NUTF2 NTF2 domain-containing protein in Gallus gallus

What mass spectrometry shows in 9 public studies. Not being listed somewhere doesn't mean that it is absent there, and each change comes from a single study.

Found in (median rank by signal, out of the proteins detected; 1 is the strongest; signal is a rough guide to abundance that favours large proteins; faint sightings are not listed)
* chondrogenic micromass culture	#450 of 5900 (1 study)
* DT40 cells	#850 of 5100 (2 studies, 550 to 1100)
* midbrain	#900 of 5800 (1 study)
* blood plasma	#350 of 660 (1 study)
* brain	#1200 of 6300 (1 study)
* bursa of Fabricius (Gallus gallus with Reticuloendotheliosis virus)	#1600 of 5600 (1 study)
* liver	#1900 of 5300 (1 study)

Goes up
* day 15 vs day 1 of chondrogenic culture, in chondrogenic micromass cultures from chicken embryonic limb bud chondroprogenitor cells: 1.6× (n=3)
* day 6 vs day 1 of chondrogenic culture, in chondrogenic micromass cultures from chicken embryonic limb bud chondroprogenitor cells: 1.8× (n=3)

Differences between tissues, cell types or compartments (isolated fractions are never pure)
* migrasomes (collagen) vs cell body, in Gallus gallus embryo cells: 1.7× lower (n=3)
* migrasomes (trypsin) vs cell body, in Gallus gallus embryo cells: 1.7× lower (n=2)